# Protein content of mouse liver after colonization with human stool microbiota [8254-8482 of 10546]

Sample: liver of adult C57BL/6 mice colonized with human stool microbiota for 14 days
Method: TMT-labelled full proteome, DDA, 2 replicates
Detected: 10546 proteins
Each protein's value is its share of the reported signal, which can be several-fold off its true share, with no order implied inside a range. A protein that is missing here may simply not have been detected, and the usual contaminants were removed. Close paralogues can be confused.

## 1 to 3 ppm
Abhd17a [Q99JW1]; Acap3 [Q6NXL5]; Acd [Q5EE38]; Acnat2 [Q8BGG9]; Acsm4 [Q80W40]; Adam9 [Q61072]; Alox5ap [P30355]; Ang [P21570]; Ankrd26 [Q811D2]; Ankrd33b [Q3U0L2]; Ankrd54 [Q91WK7]; Anks6 [Q6GQX6]; Ap1s2 [Q9DB50]; Apol8 [A2VDH7]; Ar [P19091]; Arhgap33 [Q80YF9]; Arl13b [Q640N2]; Arl2bp [Q9D385].
Arnt2 [Q61324]; Atg4a [Q8C9S8]; Atg4b [Q8BGE6]; Atg4c [Q811C2]; Atp1a4 [Q9WV27]; Bacc1 [Q9DCT6]; Bcl2l2 [P70345]; Bmpr1a [P36895]; Brat1 [Q8C3R1]; Bud13 [Q8R149]; Cables2 [Q8K3M5]; Casq2 [O09161]; Ccdc174 [Q3U155]; Ccser2 [Q3UHI0]; Cd4 [P06332]; Cd5l [Q9QWK4]; Cdk10 [Q3UMM4]; Cep85 [Q8BMK0].
Cetn4 [Q8K4K1]; Churc1 [Q6DG52]; Clic3 [Q9D7P7]; Cmc4 [Q61908]; Cmklr1 [P97468]; Cnot7 [Q60809]; Coa6 [Q8BGD8]; Crabp1 [P62965]; Cradd [O88843]; Crb2 [Q80YA8]; Crp [P14847]; Crtap [Q9CYD3]; Cxxc5 [Q91WA4]; Cyb5rl [B1AS42]; Cyp24a1 [Q64441]; Dcun1d3 [Q8K0V2]; Ddn [Q80TS7]; Disp2 [Q8CIP5].
Dnajc27 [Q8CFP6]; Dok1 [P97465]; Edem2 [Q8BJT9]; Ednrb [P48302]; Edrf1 [Q6GQV7]; Efcab14 [Q8BGQ6]; Eif1ad19 [F6YNI8]; Eif4e3 [Q9DBB5]; Elapor1 [A2AFS3]; Elovl4 [Q9EQC4]; Entpd8 [Q8K0L2]; Epha5 [Q60629]; Epn3 [Q91W69]; Esrra [O08580]; Exosc4 [Q921I9]; Fam133b [Q9CVI2]; Fbxo42 [Q6PDJ6]; Fgf2 [P15655].
Fgfr3 [Q61851]; Fhip1a [Q505K2]; Fkrp [Q8CG64]; Flt4 [P35917]; Foxj3 [Q8BUR3]; Frs3 [Q91WJ0]; Fstl5 [Q8BFR2]; Gbp5 [Q8CFB4]; Gdpd5 [Q640M6]; Gemin2 [Q9CQQ4]; Glra3 [Q91XP5]; Gm11639 [A0A1D5RLM8]; Gon4l [Q9DB00]; Hddc3 [Q9D114]; Hnf1b [P27889]; Ica1l [Q3TY65]; Ids [Q08890]; Ift52 [Q62559].
Igkv13-84 [A0A140T8N3]; Jph4 [Q80WT0]; Kat2a [Q9JHD2]; Kcnj1 [O88335]; Kcnk5 [Q9JK62]; Kct2 [Q8K201]; Kctd21 [Q3URF8]; Kdm2b [Q6P1G2]; Kdm3a [Q6PCM1]; Klhl3 [E0CZ16]; Klhl42 [Q8BFQ9]; Lbp [Q61805]; Lcp2 [Q60787]; Leng8 [Q8CBY3]; Lrrc73 [B2RWC4]; Mafg [O54790]; Map3k3 [Q61084]; Matn4 [O89029].
Meaf6 [Q2VPQ9]; Med10 [Q9CXU0]; Med13 [Q5SWW4]; Med27 [Q9DB40]; Mga [A2AWL7]; Mgat3 [Q10470]; Mgme1 [Q9CXC3]; Mkrn1 [Q9QXP6]; Mrm1 [Q99J25]; Msrb1 [Q9JLC3]; Mtmr11 [Q3V1L6]; Mvb12b [Q6KAU4]; Mzt2 [Q9CQ25]; Nat8l [Q3UGX3]; Ndfip1 [Q8R0W6]; Nkain4 [Q9JMG4]; Nprl2 [Q9WUE4]; Nsg2 [P47759].
Nxpe5 [E0CX47]; Orc4 [O88708]; Paqr8 [Q80ZE5]; Pcdhgb6 [Q91XX4]; Pcdhgc5 [Q91XW9]; Pdk4 [O70571]; Pdzrn3 [Q69ZS0]; Phf11 [A6H5X4]; Phf23 [Q8BSN5]; Pign [Q9R1S3]; Pik3cg [Q9JHG7]; Pin1rt1 [Q3ULQ2]; Pla1a [Q8VI78]; Plod2 [Q9R0B9]; Porcn [Q9JJJ7]; Ppp2r3c [Q9JK24]; Ppp3cc [P48455]; Prap1 [Q80XD8].
Prkch [P23298]; Prkd3 [Q8K1Y2]; Prmt2 [Q9R144]; Psen1 [P49769]; Ptpn14 [Q62130]; Pwwp3a [Q6DID5]; Pyurf [Q9D1C3]; Rapgefl1 [Q68EF8]; Rassf1 [Q99MK9]; Rassf6 [Q80UQ2]; Rbis [Q0VG62]; Rcan1 [Q9JHG6]; Repin1 [Q5U4E2]; Rgs12 [Q8CGE9]; Rhpn1 [Q61085]; Rlim [Q9WTV7]; Rnase4 [Q9JJH1]; Rnaseh2c [Q9CQ18].
Rpusd1 [Q8VCZ8]; Rtn4r [Q99PI8]; Rubcn [Q80U62]; Ryr3 [A2AGL3]; Sdc2 [P43407]; Selenok [Q9JLJ1]; Serinc5 [Q8BHJ6]; Sfrp1 [Q8C4U3]; Sgce [O70258]; Slc1a5 [P51912]; Slc25a26 [Q5U680]; Slc29a3 [Q99P65]; Slc5a7 [Q8BGY9]; Slc6a4 [Q60857]; Smpdl3b [P58242]; Snrnp27 [Q8K194]; Sowaha [Q8BLS7]; Sp110 [Q8BVK9].
Spns1 [Q8R0G7]; Stac2 [Q8R1B0]; Stard3 [Q61542]; Sufu [Q9Z0P7]; Sumf1 [Q8R0F3]; Tdp1 [Q8BJ37]; Tef [Q9JLC6]; Tfcp2l1 [Q3UNW5]; Themis2 [Q91YX0]; Tk2 [Q9R088]; Tle1 [Q62440]; Tlnrd1 [Q9ERE8]; Tmem121b [Q99MX7]; Tmem169 [Q8BG50]; Tmem38a [Q3TMP8]; Tmsb15b1 [A2AF33]; Tmub1 [Q9JMG3]; Tnfaip3 [Q60769].
Tnfaip8l3 [Q3TBL6]; Topors [Q80Z37]; Trim16 [Q99PP9]; Tsen2 [Q6P7W5]; Tsku [Q8CBR6]; Tspan14 [Q8QZY6]; Ttc12 [Q8BW49]; Ttc8 [Q8VD72]; Ttf1 [Q62187]; Tti1 [Q91V83]; Tti2 [Q8BGV4]; Ttll7 [A4Q9F0]; Tyms [P07607]; Ube2e2 [Q91W82]; Uimc1 [Q5U5Q9]; Unc5c [O08747]; Uvssa [Q9D479]; Vdr [P48281].
Wnk4 [Q80UE6]; Ypel2 [Q65Z95]; Zbtb16 [Q3UQ17]; Zdhhc6 [Q9CPV7]; Zdhhc8 [Q5Y5T5]; Zfand3 [Q497H0]; Zfp384 [E9Q1A5]; Zfp729a [Q4QQP3]; Znf185 [Q62394]; Znf655 [Q9CZP3]; Znf787 [Q8BIF9]; Zranb1 [Q7M760]; Zscan21 [Q07231].